# GstE6 (Glutathione S transferase E6), Drosophila melanogaster

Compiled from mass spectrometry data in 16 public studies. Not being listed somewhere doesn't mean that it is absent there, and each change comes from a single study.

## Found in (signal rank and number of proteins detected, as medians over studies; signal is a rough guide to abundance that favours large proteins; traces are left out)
• S2R+ cells — rank 210 of 4200 (1 study)
• embryo — rank 250 of 1600 (1 study)
• prepupa — rank 750 of 6900 (1 study)
• S2 cells — rank 430 of 1400 (1 study)
• S2 cells (Drosophila melanogaster with Cricket paralysis virus) — rank 450 of 1400 (1 study)
• midgut — rank 560 of 1900 (2 studies, 390 to 740)
• head — rank 1200 of 5300 (3 studies, 560 to 2100)
• whole body — rank 1000 of 3100 (3 studies, 720 to 1300)
• testis — rank 1900 of 5700 (1 study)
• larva — rank 2300 of 5100 (2 studies, 1600 to 3100)

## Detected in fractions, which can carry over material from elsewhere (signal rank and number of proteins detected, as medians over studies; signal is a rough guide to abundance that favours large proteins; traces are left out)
• L2-4 cells, cytoplasm — rank 110 of 3300 (1 study)
• L2-4 cells, membranes — rank 180 of 3900 (1 study)
• L2-4 cells, soluble nuclear extract — rank 220 of 3800 (1 study)
• L2-4 cells, chromatin — rank 400 of 3400 (1 study)
• S2 cells, lipid droplets — rank 1100 of 4100 (1 study)

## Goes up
• POLγ exonuclease-deficient mtDNA mutator vs tamas wild-type control, in fat body of third instar Drosophila melanogaster larvae: 4.2x (n=4)
• POLγ exonuclease-deficient mtDNA mutator vs tamas wild-type control, in whole third instar Drosophila melanogaster larvae: 2.1x (n=4)
• Acetobacter recolonization vs germ-free, in whole Drosophila melanogaster flies: 200x (n=3)
• RpS3 heterozygous mutant vs wild type, in wing imaginal discs of third-instar larvae of Drosophila melanogaster: 30x (n=3)

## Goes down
• additional heterozygous Xrp1 M2-73 mutation vs RpS3 heterozygous mutant alone, in wing imaginal discs of third-instar larvae of Drosophila melanogaster: 7x (n=3)